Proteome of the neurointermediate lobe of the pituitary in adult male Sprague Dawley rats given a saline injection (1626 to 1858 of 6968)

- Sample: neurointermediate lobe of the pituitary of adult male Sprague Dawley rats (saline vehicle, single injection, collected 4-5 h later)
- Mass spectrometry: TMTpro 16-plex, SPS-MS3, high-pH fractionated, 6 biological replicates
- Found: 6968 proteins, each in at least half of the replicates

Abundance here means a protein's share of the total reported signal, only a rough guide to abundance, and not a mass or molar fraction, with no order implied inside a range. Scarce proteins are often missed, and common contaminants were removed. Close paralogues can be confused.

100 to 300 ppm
- A2m
- AABR07060872.1
- Abcf1
- Abcf3
- Acsf2
- Acsf3
- Adam10
- Adam23
- Adh1
- Adk
- Anapc1
- Ankhd1
- Anpep
- Api5
- Aplp2
- Arfgap3
- Arl1
- Arl6
- Armc10
- Ascc3
- Atg7
- Atp5me
- Atxn2l
- Bcas3
- Blmh
- Cadm3
- Capn1
- Capza2
- Ccdc47
- Cdc16
- Cdc5l
- Cdh13
- Cfap36
- Cherp
- Chmp5
- Clpx
- Clta
- Cltb
- Cnot9
- Cplx2
- Crk
- Csk
- Ctbp1
- Ctsa
- Dbi
- Dbt
- Ddx42
- Ddx58
- Dek
- Dnajb2
- Dnajb4
- Dnajc5
- Dnajc7
- Dnm3
- Dock9
- Dtna
- Eif3f
- Eif3g
- Eif3j
- Eif4a3
- Elob
- Elp3
- Erh
- Exd2
- Exoc4
- Fam169a
- Fdps
- Fech
- Fermt3
- Fkbp2
- Fnbp1
- Fryl
- Fstl1
- Fus
- Gak
- Gba
- Gbe1
- Gdap1
- Gga1
- Gla
- Glrx
- Gmfb
- Gmppb
- Gnl1
- Gpd1
- Gpm6b
- Gpx3
- Gsdme
- Gsk3b
- Gsta6
- Gstt2
- Guk1
- H1-0
- H1-1
- H2afv
- Hadh
- Hap1
- Hdgfl3
- Hibch
- Hnrnpll
- Hrg
- Hspa1a
- Htatsf1
- Ifi47
- Ift81
- Itga3
- Itga6
- Kctd12
- Kif3b
- Lancl1
- Lin7c
- LOC102553386
- LOC108348118
- Lpl
- Lrrc40
- Man1a2
- Mark2
- Me1
- Megf10
- Mpc2
- Mrps31
- Mtdh
- Mtfr2
- Mtrex
- Mylk
- Ncoa7
- Ndufa12
- Ndufs2
- Nefh
- Nfs1
- Nid2
- Nploc4
- Nudcd3
- Nudt21
- Nup93
- Oacyl
- Oscp1
- Osgep
- Ostf1
- Palm
- Pank4
- Pcyt2
- Pds5a
- Plbd2
- Plcb1
- Plcg1
- Plxnb1
- Ppa2
- Ppm1g
- Ppm1l
- Ppp1r9a
- Ppp3r1
- Preb
- Prkaa1
- Prkag1
- Prkar1b
- Psma2
- Psma3
- Psmb3
- Psmb5
- Ptges2
- Pycr2
- Rabep2
- Rai14
- Raly
- Ranbp1
- Rbm12
- Rbm39
- Rbp1
- Rhot1
- Rhot2
- Rpap3
- Rpl24
- Rptor
- Rsf1
- Rsl1d1l1
- Rundc3a
- Sec63
- Serpina3m
- Serpinf1
- Serping1
- Sf3a2
- Sfr1
- Sgta
- Sh3kbp1
- Slc25a1
- Slc25a13
- Sncg
- Snrpd2
- Sntb1
- Snx9
- Sos1
- Spcs2
- Spg7
- Sqor
- Srpk2
- Stag2
- Stim1
- Stt3a
- Stx16
- Sun1
- Tbc1d15
- Tbc1d8b
- Tcf25
- Timm44
- Tjp2
- Tmed4
- Tmx1
- Tnr
- Tor1a
- Tpm4
- Tpt1
- Tst
- Tsta3
- Ttgn1
- Twf1
- Ube2m
- Ubxn4
- Uchl5
- Ufsp2
- Unc45a
- Upf2
- Uqcrfs1
- Usp15
- Usp19
- Vipas39
- Vps33a
- Vwa5b2
- Washc1
- Wbp11
- Wdr19
- Wfs1
- Zfp638